Title: Methanococcus maripaludis UPF0237 protein MMP0657 (MMP0657)

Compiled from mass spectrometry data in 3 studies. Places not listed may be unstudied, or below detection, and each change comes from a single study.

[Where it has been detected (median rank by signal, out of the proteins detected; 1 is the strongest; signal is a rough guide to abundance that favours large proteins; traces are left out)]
cultured cells | no. 340 of 730 (3 studies, 310 to 380)
cultured cells (Methanococcus maripaludis with Desulfovibrio vulgaris) | no. 1200 of 3000 (1 study)

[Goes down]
HR2 coculture sample 1000 vs ancestral coculture, in syntrophic coculture of Methanococcus maripaludis and Desulfovibrio vulgaris: 2.2-fold (n=5)